## TCDM_09119 GDP-L-fucose synthase in Trypanosoma cruzi [V5AQT6]

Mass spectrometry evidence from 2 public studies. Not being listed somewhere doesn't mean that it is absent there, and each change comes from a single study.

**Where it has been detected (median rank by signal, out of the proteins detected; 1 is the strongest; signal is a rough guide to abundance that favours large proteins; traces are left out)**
- cultured cells (Trypanosoma cruzi with Rattus norvegicus) — rank 1900 of 3100 (1 study)
- cultured cells — rank 2000 of 3500 (2 studies, 1800 to 2200)

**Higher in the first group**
- metacyclic trypomastigotes vs epimastigotes [Trypanosoma cruzi Sylvio X10 metacyclic trypomastigotes purified from culture vs Trypanosoma cruzi Sylvio X10 epimastigotes from axenic culture]: 1.8× (n=4)
- cell-derived trypomastigotes vs epimastigotes [Trypanosoma cruzi Sylvio X10 cell culture-derived trypomastigotes from infected H9-C2 cardiomyocyte cultures vs Trypanosoma cruzi Sylvio X10 epimastigotes from axenic culture]: 2.6× (n=4)